## l(2)efl – Protein lethal(2)essential for life in Drosophila melanogaster [P82147]

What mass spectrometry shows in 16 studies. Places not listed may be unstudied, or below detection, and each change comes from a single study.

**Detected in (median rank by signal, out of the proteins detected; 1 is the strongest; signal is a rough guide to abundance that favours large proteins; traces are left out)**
* prepupa; no. 210 of 6900 (1 study)
* female reproductive tract; no. 240 of 1700 (1 study)
* flight muscle; no. 340 of 2200 (1 study)
* larva; no. 550 of 5100 (2 studies, 110 to 1000)
* male accessory gland; no. 430 of 1500 (1 study)
* midgut; no. 460 of 1400 (3 studies, 260 to 690)
* whole body; no. 880 of 3100 (3 studies, 330 to 1100)
* head; no. 1100 of 4600 (4 studies, 410 to 2300)
* testis; no. 1300 of 5700 (1 study)

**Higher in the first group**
* dissected guts of adult female Drosophila melanogaster; P. entomophila infection (16 h) vs uninfected: 2.1-fold (n=5)
* indirect flight muscles of adult Drosophila melanogaster; salm knockdown vs wild type: 63-fold (n=2)

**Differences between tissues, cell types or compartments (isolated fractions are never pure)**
* Drosophila melanogaster; jump muscle vs flight muscle: 1.7-fold higher (n=2)